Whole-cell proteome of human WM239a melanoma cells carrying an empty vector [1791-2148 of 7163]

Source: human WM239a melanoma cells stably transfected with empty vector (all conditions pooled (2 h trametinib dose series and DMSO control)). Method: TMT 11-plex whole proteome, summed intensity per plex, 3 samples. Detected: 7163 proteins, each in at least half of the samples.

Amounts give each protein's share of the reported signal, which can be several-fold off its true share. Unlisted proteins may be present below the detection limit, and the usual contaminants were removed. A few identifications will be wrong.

rank	gene	accession	description	share (ppm)	seen_in
1791	PTPN23	Q9H3S7	Tyrosine-protein phosphatase non-receptor type 23	67	3/3
1792	SEC23IP	Q9Y6Y8	SEC23-interacting protein	67	3/3
1793	CLPTM1	O96005	Putative lipid scramblase CLPTM1	67	3/3
1794	SPTLC1	O15269	Serine palmitoyltransferase 1	67	3/3
1795	MRPS27	Q92552	Small ribosomal subunit protein mS27	67	3/3
1796	RAB5A	P20339	Ras-related protein Rab-5A	67	3/3
1797	IDI1	Q13907	Isopentenyl-diphosphate Delta-isomerase 1	67	3/3
1798	SNRPC	P09234	U1 small nuclear ribonucleoprotein C	66	3/3
1799	SLC25A1	P53007	Tricarboxylate transport protein, mitochondrial	66	3/3
1800	NIFK	Q9BYG3	MKI67 FHA domain-interacting nucleolar phosphoprotein	66	3/3
1801	CEBPZ	Q03701	CCAAT/enhancer-binding protein zeta	66	3/3
1802	JPT2	Q9H910	Jupiter microtubule associated homolog 2	66	3/3
1803	GLG1	Q92896	Golgi apparatus protein 1	66	3/3
1804	MYL6B	P14649	Myosin light chain 6B	66	3/3
1805	MAD2L1	Q13257	Mitotic spindle assembly checkpoint protein MAD2A	66	3/3
1806	NDUFAB1	O14561	Acyl carrier protein, mitochondrial	66	3/3
1807	RRP1B	Q14684	Ribosomal RNA processing protein 1 homolog B	66	3/3
1808	HLA-C	P10321	HLA class I histocompatibility antigen, C alpha chain	66	3/3
1809	NFU1	Q9UMS0	NFU1 iron-sulfur cluster scaffold homolog, mitochondrial	66	3/3
1810	PPAT	Q06203	Amidophosphoribosyltransferase	66	3/3
1811	DNAJA3	Q96EY1	DnaJ homolog subfamily A member 3, mitochondrial	65	3/3
1812	DPYSL3	Q14195	Dihydropyrimidinase-related protein 3	65	3/3
1813	ZNF207	O43670	BUB3-interacting and GLEBS motif-containing protein ZNF207	65	3/3
1814	PALS2	Q9NZW5	Protein PALS2	65	3/3
1815	SHOC2	Q9UQ13	Leucine-rich repeat protein SHOC-2	65	3/3
1816	SLFN5	Q08AF3	Schlafen family member 5	65	3/3
1817	CTBP2	P56545	C-terminal-binding protein 2	65	3/3
1818	TRIP13	Q15645	Pachytene checkpoint protein 2 homolog	65	3/3
1819	TPM2	P07951	Tropomyosin beta chain	65	3/3
1820	RABGGTA	Q92696	Geranylgeranyl transferase type-2 subunit alpha	65	3/3
1821	MIPEP	Q99797	Mitochondrial intermediate peptidase	65	3/3
1822	CPSF2	Q9P2I0	Cleavage and polyadenylation specificity factor subunit 2	65	3/3
1823	CROCC	Q5TZA2	Rootletin	65	3/3
1824	SEC61B	P60468	Protein transport protein Sec61 subunit beta	65	3/3
1825	HNRNPLL	Q8WVV9	Heterogeneous nuclear ribonucleoprotein L-like	65	3/3
1826	ANLN	Q9NQW6	Anillin	65	3/3
1827	COA3	Q9Y2R0	Cytochrome c oxidase assembly factor 3 homolog, mitochondrial	64	3/3
1828	ELAC2	Q9BQ52	Zinc phosphodiesterase ELAC protein 2	64	3/3
1829	NDUFS6	O75380	NADH dehydrogenase [ubiquinone] iron-sulfur protein 6, mitochondrial	64	3/3
1830	ENO3	P13929	Beta-enolase	64	3/3
1831	CPT2	P23786	Carnitine O-palmitoyltransferase 2, mitochondrial	64	3/3
1832	TUBB4A	P04350	Tubulin beta-4A chain	64	3/3
1833	NOL8	Q76FK4	Nucleolar protein 8	64	3/3
1834	LARP7	Q4G0J3	La-related protein 7	64	3/3
1835	SKIC2	Q15477	Superkiller complex protein 2	64	3/3
1836	METAP2	P50579	Methionine aminopeptidase 2	64	3/3
1837	LIG3	P49916	DNA ligase 3	64	3/3
1838	SRSF10	O75494	Serine/arginine-rich splicing factor 10	64	3/3
1839	SMARCC2	Q8TAQ2	SWI/SNF complex subunit SMARCC2	64	3/3
1840	GGCX	P38435	Vitamin K-dependent gamma-carboxylase	64	3/3
1841	PPIF	P30405	Peptidyl-prolyl cis-trans isomerase F, mitochondrial	64	3/3
1842	ADI1	Q9BV57	Acireductone dioxygenase	63	3/3
1843	EPS15L1	Q9UBC2	Epidermal growth factor receptor substrate 15-like 1	63	3/3
1844	PRPSAP2	O60256	Phosphoribosyl pyrophosphate synthase-associated protein 2	63	3/3
1845	TTF2	Q9UNY4	Transcription termination factor 2	63	3/3
1846	HEBP1	Q9NRV9	Heme-binding protein 1	63	3/3
1847	GSK3B	P49841	Glycogen synthase kinase-3 beta	63	3/3
1848	TIMMDC1	Q9NPL8	Complex I assembly factor TIMMDC1, mitochondrial	63	3/3
1849	XPNPEP1	Q9NQW7	Xaa-Pro aminopeptidase 1	63	3/3
1850	PDHX	O00330	Pyruvate dehydrogenase protein X component, mitochondrial	63	3/3
1851	SASH1	O94885	SAM and SH3 domain-containing protein 1	63	3/3
1852	NDUFA10	O95299	NADH dehydrogenase [ubiquinone] 1 alpha subcomplex subunit 10, mitochondrial	63	3/3
1853	HECTD1	Q9ULT8	E3 ubiquitin-protein ligase HECTD1	63	3/3
1854	NLN	Q9BYT8	Neurolysin, mitochondrial	63	3/3
1855	PRKRA	O75569	Interferon-inducible double-stranded RNA-dependent protein kinase activator A	63	3/3
1856	DRG2	P55039	Developmentally-regulated GTP-binding protein 2	63	3/3
1857	CARHSP1	Q9Y2V2	Calcium-regulated heat-stable protein 1	63	3/3
1858	LIG1	P18858	DNA ligase 1	63	3/3
1859	RFC5	P40937	Replication factor C subunit 5	63	3/3
1860	CPSF7	Q8N684	Cleavage and polyadenylation specificity factor subunit 7	62	3/3
1861	NUFIP2	Q7Z417	FMR1-interacting protein NUFIP2	62	3/3
1862	BROX	Q5VW32	BRO1 domain-containing protein BROX	62	3/3
1863	RAB34	Q9BZG1	Ras-related protein Rab-34	62	3/3
1864	BRIX1	Q8TDN6	Ribosome biogenesis protein BRX1 homolog	62	3/3
1865	MTHFD2	P13995	Bifunctional methylenetetrahydrofolate dehydrogenase/cyclohydrolase, mitochondrial	62	3/3
1866	KIF23	Q02241	Kinesin-like protein KIF23	62	3/3
1867	NOC2L	Q9Y3T9	Nucleolar complex protein 2 homolog	62	3/3
1868	ARFIP1	P53367	Arfaptin-1	62	3/3
1869	PSME3IP1	Q9GZU8	PSME3-interacting protein	62	3/3
1870	ANO10	Q9NW15	Anoctamin-10	62	3/3
1871	COG5	Q9UP83	Conserved oligomeric Golgi complex subunit 5	62	3/3
1872	MMUT	P22033	Methylmalonyl-CoA mutase, mitochondrial	62	3/3
1873	TRA2A	Q13595	Transformer-2 protein homolog alpha	62	3/3
1874	CYC1	P08574	Cytochrome c1, heme protein, mitochondrial	62	3/3
1875	NUDT1	P36639	Oxidized purine nucleoside triphosphate hydrolase	62	3/3
1876	NTPCR	Q9BSD7	Cancer-related nucleoside-triphosphatase	62	3/3
1877	EMD	P50402	Emerin	62	3/3
1878	MYO1E	Q12965	Unconventional myosin-Ie	62	3/3
1879	OGT	O15294	UDP-N-acetylglucosamine--peptide N-acetylglucosaminyltransferase 110 kDa subunit	61	3/3
1880	PRRC2A	P48634	Protein PRRC2A	61	3/3
1881	SAMD9	Q5K651	Sterile alpha motif domain-containing protein 9	61	3/3
1882	CDV3	Q9UKY7	Protein CDV3 homolog	61	3/3
1883	PWP2	Q15269	Periodic tryptophan protein 2 homolog	61	3/3
1884	STAM2	O75886	Signal transducing adapter molecule 2	61	3/3
1885	GAR1	Q9NY12	H/ACA ribonucleoprotein complex subunit 1	61	3/3
1886	STXBP3	O00186	Syntaxin-binding protein 3	61	3/3
1887	SERF2	P84101	Small EDRK-rich factor 2	61	3/3
1888	ITPK1	Q13572	Inositol-tetrakisphosphate 1-kinase	61	3/3
1889	GULP1	Q9UBP9	PTB domain-containing engulfment adapter protein 1	61	3/3
1890	PTRHD1	Q6GMV3	Putative peptidyl-tRNA hydrolase PTRHD1	61	3/3
1891	DYNC1LI2	O43237	Cytoplasmic dynein 1 light intermediate chain 2	61	3/3
1892	GOLGA2	Q08379	Golgin subfamily A member 2	61	3/3
1893	VWA8	A3KMH1	von Willebrand factor A domain-containing protein 8	61	3/3
1894	PLBD2	Q8NHP8	Putative phospholipase B-like 2	61	3/3
1895	THUMPD1	Q9NXG2	THUMP domain-containing protein 1	61	3/3
1896	CYP27A1	Q02318	Sterol 26-hydroxylase, mitochondrial	61	3/3
1897	AAMP	Q13685	Angio-associated migratory cell protein	61	3/3
1898	KRR1	Q13601	KRR1 small subunit processome component homolog	60	3/3
1899	ENO2	P09104	Gamma-enolase	60	3/3
1900	MCC	P23508	Colorectal mutant cancer protein	60	3/3
1901	SF3B6	Q9Y3B4	Splicing factor 3B subunit 6	60	3/3
1902	PLA2G4A	P47712	Cytosolic phospholipase A2	60	3/3
1903	PPP6C	O00743	Serine/threonine-protein phosphatase 6 catalytic subunit	60	3/3
1904	PFDN4	Q9NQP4	Prefoldin subunit 4	60	3/3
1905	CSTF3	Q12996	Cleavage stimulation factor subunit 3	60	3/3
1906	ADAM10	O14672	Disintegrin and metalloproteinase domain-containing protein 10	60	3/3
1907	WDR3	Q9UNX4	WD repeat-containing protein 3	60	3/3
1908	GMPPA	Q96IJ6	Mannose-1-phosphate guanylyltransferase regulatory subunit alpha	60	3/3
1909	UTP14A	Q9BVJ6	U3 small nucleolar RNA-associated protein 14 homolog A	60	3/3
1910	AKT1	P31749	RAC-alpha serine/threonine-protein kinase	60	3/3
1911	NAPG	Q99747	Gamma-soluble NSF attachment protein	60	3/3
1912	ZNF622	Q969S3	Cytoplasmic 60S subunit biogenesis factor ZNF622	60	3/3
1913	MCFD2	Q8NI22	Multiple coagulation factor deficiency protein 2	60	3/3
1914	IVD	P26440	Isovaleryl-CoA dehydrogenase, mitochondrial	59	3/3
1915	CLASP2	O75122	CLIP-associating protein 2	59	3/3
1916	ZC3H7A	Q8IWR0	Zinc finger CCCH domain-containing protein 7A	59	3/3
1917	UBAP2	Q5T6F2	Ubiquitin-associated protein 2	59	3/3
1918	CTNNBL1	Q8WYA6	Beta-catenin-like protein 1	59	3/3
1919	UFC1	Q9Y3C8	Ubiquitin-fold modifier-conjugating enzyme 1	59	3/3
1920	HIP1	O00291	Huntingtin-interacting protein 1	59	3/3
1921	TM9SF3	Q9HD45	Transmembrane 9 superfamily member 3	59	3/3
1922	MRPL9	Q9BYD2	Large ribosomal subunit protein bL9m	59	3/3
1923	VAC14	Q08AM6	Protein VAC14 homolog	59	3/3
1924	PPP4R3A	Q6IN85	Serine/threonine-protein phosphatase 4 regulatory subunit 3A	59	3/3
1925	ISYNA1	Q9NPH2	Inositol-3-phosphate synthase 1	59	3/3
1926	LPP	Q93052	Lipoma-preferred partner	59	3/3
1927	BCHE	P06276	Cholinesterase	59	3/3
1928	SLC16A3	O15427	Monocarboxylate transporter 4	59	3/3
1929	GNA13	Q14344	Guanine nucleotide-binding protein subunit alpha-13	59	3/3
1930	KIF2A	O00139	Kinesin-like protein KIF2A	59	3/3
1931	UBXN2A	P68543	UBX domain-containing protein 2A	59	3/3
1932	FAM98B	Q52LJ0	Protein FAM98B	59	3/3
1933	ARF6	P62330	ADP-ribosylation factor 6	59	3/3
1934	USP24	Q9UPU5	Ubiquitin carboxyl-terminal hydrolase 24	59	3/3
1935	AP2A2	O94973	AP-2 complex subunit alpha-2	59	3/3
1936	SAR1B	Q9Y6B6	Small COPII coat GTPase SAR1B	58	3/3
1937	NDC80	O14777	Kinetochore protein NDC80 homolog	58	3/3
1938	LSG1	Q9H089	Large subunit GTPase 1 homolog	58	3/3
1939	WASHC5	Q12768	WASH complex subunit 5	58	3/3
1940	HSPA2	P54652	Heat shock-related 70 kDa protein 2	58	3/3
1941	CTBP1	Q13363	C-terminal-binding protein 1	58	3/3
1942	MTX2	O75431	Metaxin-2	58	3/3
1943	REV3L	O60673	DNA polymerase zeta catalytic subunit	58	3/3
1944	BPNT2	Q9NX62	Golgi-resident adenosine 3',5'-bisphosphate 3'-phosphatase	58	3/3
1945	FHOD1	Q9Y613	FH1/FH2 domain-containing protein 1	58	3/3
1946	ARHGAP5	Q13017	Rho GTPase-activating protein 5	58	3/3
1947	BCAS2	O75934	Pre-mRNA-splicing factor SPF27	58	3/3
1948	STAT6	P42226	Signal transducer and activator of transcription 6	58	3/3
1949	RNPS1	Q15287	RNA-binding protein with serine-rich domain 1	58	3/3
1950	NAGK	Q9UJ70	N-acetyl-D-glucosamine kinase	58	3/3
1951	CHP1	Q99653	Calcineurin B homologous protein 1	58	3/3
1952	KPNA6	O60684	Importin subunit alpha-7	58	3/3
1953	RFC2	P35250	Replication factor C subunit 2	58	3/3
1954	NOM1	Q5C9Z4	Nucleolar MIF4G domain-containing protein 1	58	3/3
1955	LARS2	Q15031	Leucine--tRNA ligase, mitochondrial	58	3/3
1956	FKBP15	Q5T1M5	FK506-binding protein 15	57	3/3
1957	ARPP19	P56211	cAMP-regulated phosphoprotein 19	57	3/3
1958	TTYH3	Q9C0H2	Protein tweety homolog 3	57	3/3
1959	UBE4A	Q14139	Ubiquitin conjugation factor E4 A	57	3/3
1960	OSTC	Q9NRP0	Oligosaccharyltransferase complex subunit OSTC	57	3/3
1961	FKBP8	Q14318	Peptidyl-prolyl cis-trans isomerase FKBP8	57	3/3
1962	CUX1	P39880	Homeobox protein cut-like 1	57	3/3
1963	CERT1	Q9Y5P4	Ceramide transfer protein	57	3/3
1964	ZC3H6	P61129	Zinc finger CCCH domain-containing protein 6	57	3/3
1965	AARS2	Q5JTZ9	Alanine--tRNA ligase, mitochondrial	57	3/3
1966	RIPK1	Q13546	Receptor-interacting serine/threonine-protein kinase 1	57	3/3
1967	GADD45GIP1	Q8TAE8	Large ribosomal subunit protein mL64	57	3/3
1968	RB1	P06400	Retinoblastoma-associated protein	57	3/3
1969	SEC24C	P53992	Protein transport protein Sec24C	57	3/3
1970	AP3M1	Q9Y2T2	AP-3 complex subunit mu-1	57	3/3
1971	LRCH4	O75427	Leucine-rich repeat and calponin homology domain-containing protein 4	57	3/3
1972	FAM114A2	Q9NRY5	Protein FAM114A2	57	3/3
1973	SRGAP2	O75044	SLIT-ROBO Rho GTPase-activating protein 2	57	3/3
1974	SMARCE1	Q969G3	SWI/SNF-related matrix-associated actin-dependent regulator of chromatin subfamily E member 1	57	3/3
1975	ZNF326	Q5BKZ1	DBIRD complex subunit ZNF326	57	3/3
1976	SCRIB	Q14160	Protein scribble homolog	57	3/3
1977	OTULIN	Q96BN8	Ubiquitin thioesterase otulin	57	3/3
1978	HCCS	P53701	Holocytochrome c-type synthase	57	3/3
1979	PTPRJ	Q12913	Receptor-type tyrosine-protein phosphatase eta	57	3/3
1980	CDK5	Q00535	Cyclin-dependent kinase 5	57	3/3
1981	THOC2	Q8NI27	THO complex subunit 2	57	3/3
1982	CPSF1	Q10570	Cleavage and polyadenylation specificity factor subunit 1	57	3/3
1983	VPS4A	Q9UN37	Vacuolar protein sorting-associated protein 4A	57	3/3
1984	ECI1	P42126	Enoyl-CoA delta isomerase 1, mitochondrial	57	3/3
1985	GOPC	Q9HD26	Golgi-associated PDZ and coiled-coil motif-containing protein	57	3/3
1986	HMGB3	O15347	High mobility group protein B3	57	3/3
1987	TRNT1	Q96Q11	CCA tRNA nucleotidyltransferase 1, mitochondrial	56	3/3
1988	ZFYVE26	Q68DK2	Zinc finger FYVE domain-containing protein 26	56	3/3
1989	SNAP23	O00161	Synaptosomal-associated protein 23	56	3/3
1990	SDAD1	Q9NVU7	Protein SDA1 homolog	56	3/3
1991	MMS19	Q96T76	MMS19 nucleotide excision repair protein homolog	56	3/3
1992	FAF1	Q9UNN5	FAS-associated factor 1	56	3/3
1993	GPHN	Q9NQX3	Gephyrin	56	3/3
1994	RBM27	Q9P2N5	RNA-binding protein 27	56	3/3
1995	NMD3	Q96D46	60S ribosomal export protein NMD3	56	3/3
1996	MAD1L1	Q9Y6D9	Mitotic spindle assembly checkpoint protein MAD1	56	3/3
1997	NUDT4	Q9NZJ9	Diphosphoinositol polyphosphate phosphohydrolase 2	56	3/3
1998	PPIL3	Q9H2H8	Peptidyl-prolyl cis-trans isomerase-like 3	56	3/3
1999	MICOS13	Q5XKP0	MICOS complex subunit MIC13	56	3/3
2000	MKI67	P46013	Proliferation marker protein Ki-67	56	3/3
2001	MRPL1	Q9BYD6	Large ribosomal subunit protein uL1m	56	3/3
2002	FANCI	Q9NVI1	Fanconi anemia group I protein	56	3/3
2003	MPG	P29372	DNA-3-methyladenine glycosylase	56	3/3
2004	SARS2	Q9NP81	Serine--tRNA ligase, mitochondrial	56	3/3
2005	TIMM9	Q9Y5J7	Mitochondrial import inner membrane translocase subunit Tim9	56	3/3
2006	EML4	Q9HC35	Echinoderm microtubule-associated protein-like 4	56	3/3
2007	ARL1	P40616	ADP-ribosylation factor-like protein 1	55	3/3
2008	HSPA4L	O95757	Heat shock 70 kDa protein 4L	55	3/3
2009	RFC4	P35249	Replication factor C subunit 4	55	3/3
2010	DIABLO	Q9NR28	Diablo IAP-binding mitochondrial protein	55	3/3
2011	SCCPDH	Q8NBX0	Saccharopine dehydrogenase-like oxidoreductase	55	3/3
2012	ERGIC1	Q969X5	Endoplasmic reticulum-Golgi intermediate compartment protein 1	55	3/3
2013	PRPF31	Q8WWY3	U4/U6 small nuclear ribonucleoprotein Prp31	55	3/3
2014	DDB2	Q92466	DNA damage-binding protein 2	55	3/3
2015	RABEP1	Q15276	Rab GTPase-binding effector protein 1	55	3/3
2016	HSPBP1	Q9NZL4	Hsp70-binding protein 1	55	3/3
2017	HTATSF1	O43719	17S U2 SnRNP complex component HTATSF1	55	3/3
2018	WDR43	Q15061	WD repeat-containing protein 43	55	3/3
2019	KRI1	Q8N9T8	Protein KRI1 homolog	55	3/3
2020	PDCD6	O75340	Programmed cell death protein 6	55	3/3
2021	CYTH3	O43739	Cytohesin-3	55	3/3
2022	LYST	Q99698	Lysosomal-trafficking regulator	55	3/3
2023	ARGLU1	Q9NWB6	Arginine and glutamate-rich protein 1	55	3/3
2024	SEC24B	O95487	Protein transport protein Sec24B	55	3/3
2025	AUP1	Q9Y679	Lipid droplet-regulating VLDL assembly factor AUP1	55	3/3
2026	ZNF638	Q14966	Zinc finger protein 638	55	3/3
2027	RHOC	P08134	Rho-related GTP-binding protein RhoC	54	3/3
2028	TMA7	Q9Y2S6	Translation machinery-associated protein 7	54	3/3
2029	ALDH16A1	Q8IZ83	Aldehyde dehydrogenase family 16 member A1	54	3/3
2030	XPOT	O43592	Exportin-T	54	3/3
2031	TBC1D15	Q8TC07	TBC1 domain family member 15	54	3/3
2032	ISY1	Q9ULR0	Pre-mRNA-splicing factor ISY1 homolog	54	3/3
2033	RANBP3	Q9H6Z4	Ran-binding protein 3	54	3/3
2034	ARMT1	Q9H993	Damage-control phosphatase ARMT1	54	3/3
2035	PRKAR1B	P31321	cAMP-dependent protein kinase type I-beta regulatory subunit	54	3/3
2036	PARN	O95453	Poly(A)-specific ribonuclease PARN	54	3/3
2037	MRPS7	Q9Y2R9	Small ribosomal subunit protein uS7m	54	3/3
2038	NCOR2	Q9Y618	Nuclear receptor corepressor 2	54	3/3
2039	NUP37	Q8NFH4	Nucleoporin Nup37	54	3/3
2040	MTCH1	Q9NZJ7	Mitochondrial carrier homolog 1	54	3/3
2041	TAF15	Q92804	TATA-binding protein-associated factor 2N	54	3/3
2042	PHF8	Q9UPP1	Histone lysine demethylase PHF8	54	3/3
2043	P4HA2	O15460	Prolyl 4-hydroxylase subunit alpha-2	53	3/3
2044	ABHD10	Q9NUJ1	Palmitoyl-protein thioesterase ABHD10, mitochondrial	53	3/3
2045	BIRC6	Q9NR09	Dual E2 ubiquitin-conjugating enzyme/E3 ubiquitin-protein ligase BIRC6	53	3/3
2046	CUL4A	Q13619	Cullin-4A	53	3/3
2047	NUP188	Q5SRE5	Nucleoporin NUP188	53	3/3
2048	PARPBP	Q9NWS1	PCNA-interacting partner	53	2/3
2049	CC2D1B	Q5T0F9	Coiled-coil and C2 domain-containing protein 1B	53	3/3
2050	ARPC5L	Q9BPX5	Actin-related protein 2/3 complex subunit 5-like protein	53	3/3
2051	VPS25	Q9BRG1	Vacuolar protein-sorting-associated protein 25	53	3/3
2052	CLEC16A	Q2KHT3	Protein CLEC16A	53	3/3
2053	LSM8	O95777	U6 snRNA-associated Sm-like protein LSm8	53	3/3
2054	ARHGAP10	A1A4S6	Rho GTPase-activating protein 10	53	3/3
2055	EML2	O95834	Echinoderm microtubule-associated protein-like 2	53	3/3
2056	ABCD3	P28288	ATP-binding cassette sub-family D member 3	53	3/3
2057	DIDO1	Q9BTC0	Death-inducer obliterator 1	53	3/3
2058	GLA	P06280	Alpha-galactosidase A	53	3/3
2059	SRPK1	Q96SB4	SRSF protein kinase 1	53	3/3
2060	LRRC47	Q8N1G4	Leucine-rich repeat-containing protein 47	53	3/3
2061	NDUFS7	O75251	NADH dehydrogenase [ubiquinone] iron-sulfur protein 7, mitochondrial	53	3/3
2062	MRPL39	Q9NYK5	Large ribosomal subunit protein mL39	53	3/3
2063	FECH	P22830	Ferrochelatase, mitochondrial	53	3/3
2064	DCUN1D1	Q96GG9	DCN1-like protein 1	53	3/3
2065	NUDT5	Q9UKK9	ADP-sugar pyrophosphatase	53	3/3
2066	MRE11	P49959	Double-strand break repair protein MRE11	53	3/3
2067	AKAP9	Q99996	A-kinase anchor protein 9	53	3/3
2068	PMEL	P40967	Melanocyte protein PMEL	52	3/3
2069	ABCF3	Q9NUQ8	ATP-binding cassette sub-family F member 3	52	3/3
2070	PPP1CC	P36873	Serine/threonine-protein phosphatase PP1-gamma catalytic subunit	52	3/3
2071	TBC1D5	Q92609	TBC1 domain family member 5	52	3/3
2072	CLPP	Q16740	ATP-dependent Clp protease proteolytic subunit, mitochondrial	52	3/3
2073	TMEM126A	Q9H061	Transmembrane protein 126A	52	3/3
2074	GALK1	P51570	Galactokinase	52	3/3
2075	KIF13B	Q9NQT8	Kinesin-like protein KIF13B	52	3/3
2076	CTR9	Q6PD62	RNA polymerase-associated protein CTR9 homolog	52	3/3
2077	WDR26	Q9H7D7	WD repeat-containing protein 26	52	3/3
2078	TWF1	Q12792	Twinfilin-1	52	3/3
2079	RNF20	Q5VTR2	E3 ubiquitin-protein ligase BRE1A	52	3/3
2080	PIN1	Q13526	Peptidyl-prolyl cis-trans isomerase NIMA-interacting 1	52	3/3
2081	EIF2AK4	Q9P2K8	eIF-2-alpha kinase GCN2	52	3/3
2082	FAM50A	Q14320	Protein FAM50A	52	3/3
2083	POLR1B	Q9H9Y6	DNA-directed RNA polymerase I subunit RPA2	52	3/3
2084	ABR	Q12979	Active breakpoint cluster region-related protein	52	3/3
2085	WDR77	Q9BQA1	Methylosome protein WDR77	52	3/3
2086	DENR	O43583	Density-regulated protein	52	3/3
2087	PPP1R18	Q6NYC8	Phostensin	52	3/3
2088	SNX8	Q9Y5X2	Sorting nexin-8	52	3/3
2089	RBBP4	Q09028	Histone-binding protein RBBP4	52	3/3
2090	EARS2	Q5JPH6	Nondiscriminating glutamyl-tRNA synthetase EARS2, mitochondrial	52	3/3
2091	LSM14A	Q8ND56	Protein LSM14 homolog A	52	3/3
2092	ERLIN1	O75477	Erlin-1	51	3/3
2093	ENSA	O43768	Alpha-endosulfine	51	3/3
2094	EXOC4	Q96A65	Exocyst complex component 4	51	3/3
2095	SVIL	O95425	Supervillin	51	3/3
2096	EPHA2	P29317	Ephrin type-A receptor 2	51	3/3
2097	DCK	P27707	Deoxycytidine kinase	51	3/3
2098	TM9SF4	Q92544	Transmembrane 9 superfamily member 4	51	3/3
2099	AFG1L	Q8WV93	AFG1-like ATPase	51	3/3
2100	RBM26	Q5T8P6	RNA-binding protein 26	51	3/3
2101	EIF2B3	Q9NR50	Translation initiation factor eIF2B subunit gamma	51	3/3
2102	SCYL1	Q96KG9	N-terminal kinase-like protein	51	3/3
2103	NOL6	Q9H6R4	Nucleolar protein 6	51	3/3
2104	TNKS1BP1	Q9C0C2	182 kDa tankyrase-1-binding protein	51	3/3
2105	THUMPD3	Q9BV44	tRNA (guanine(6)-N(2))-methyltransferase THUMP3	51	3/3
2106	DIMT1	Q9UNQ2	Dimethyladenosine transferase	51	3/3
2107	SQSTM1	Q13501	Sequestosome-1	51	3/3
2108	HPS6	Q86YV9	BLOC-2 complex member HPS6	51	3/3
2109	MAN1A1	P33908	Mannosyl-oligosaccharide 1,2-alpha-mannosidase IA	51	2/3
2110	NT5DC3	Q86UY8	5'-nucleotidase domain-containing protein 3	51	3/3
2111	DAG1	Q14118	Dystroglycan 1	51	3/3
2112	RBM34	P42696	RNA-binding protein 34	51	3/3
2113	MRPS15	P82914	Small ribosomal subunit protein uS15m	50	3/3
2114	POLR2E	P19388	DNA-directed RNA polymerases I, II, and III subunit RPABC1	50	3/3
2115	RBM5	P52756	RNA-binding protein 5	50	3/3
2116	MT2A/MT1G	P02795	Metallothionein-2	50	3/3
2117	OXA1L	Q15070	Mitochondrial inner membrane protein OXA1L	50	3/3
2118	MYO6	Q9UM54	Unconventional myosin-VI	50	3/3
2119	EPDR1	Q9UM22	Mammalian ependymin-related protein 1	50	3/3
2120	IRF2BP2	Q7Z5L9	Interferon regulatory factor 2-binding protein 2	50	3/3
2121	NOL11	Q9H8H0	Nucleolar protein 11	50	3/3
2122	PRPF4	O43172	U4/U6 small nuclear ribonucleoprotein Prp4	50	3/3
2123	GNB2	P62879	Guanine nucleotide-binding protein G(I)/G(S)/G(T) subunit beta-2	50	3/3
2124	CAT	P04040	Catalase	50	3/3
2125	CAVIN1	Q6NZI2	Caveolae-associated protein 1	50	3/3
2126	VCX2/VCX3A/VCX/…	Q9H322	Variable charge X-linked protein 2	50	3/3
2127	HINT2	Q9BX68	Adenosine 5'-monophosphoramidase HINT2	50	3/3
2128	NCEH1	Q6PIU2	Neutral cholesterol ester hydrolase 1	50	3/3
2129	TTI1	O43156	TELO2-interacting protein 1 homolog	50	3/3
2130	LOXL4	Q96JB6	Lysyl oxidase homolog 4	50	3/3
2131	TFB2M	Q9H5Q4	Dimethyladenosine transferase 2, mitochondrial	50	3/3
2132	MTAP	Q13126	S-methyl-5'-thioadenosine phosphorylase	50	3/3
2133	GRIPAP1	Q4V328	GRIP1-associated protein 1	50	3/3
2134	CSNK2B	P67870	Casein kinase II subunit beta	50	3/3
2135	VPS26A	O75436	Vacuolar protein sorting-associated protein 26A	49	3/3
2136	OSBPL8	Q9BZF1	Oxysterol-binding protein-related protein 8	49	3/3
2137	ARHGEF11	O15085	Rho guanine nucleotide exchange factor 11	49	3/3
2138	DCTN3	O75935	Dynactin subunit 3	49	3/3
2139	MRPL47	Q9HD33	Large ribosomal subunit protein uL29m	49	3/3
2140	MRPL50	Q8N5N7	Large ribosomal subunit protein mL50	49	3/3
2141	ARID1A	O14497	AT-rich interactive domain-containing protein 1A	49	3/3
2142	SCARB1	Q8WTV0	Scavenger receptor class B member 1	49	3/3
2143	ESF1	Q9H501	ESF1 homolog	49	3/3
2144	VRK1	Q99986	Serine/threonine-protein kinase VRK1	49	3/3
2145	CHMP4A	Q9BY43	Charged multivesicular body protein 4a	49	3/3
2146	MAP2K3	P46734	Dual specificity mitogen-activated protein kinase kinase 3	49	3/3
2147	HACD3	Q9P035	Very-long-chain (3R)-3-hydroxyacyl-CoA dehydratase 3	49	3/3
2148	ITPRID2	P28290	Protein ITPRID2	49	3/3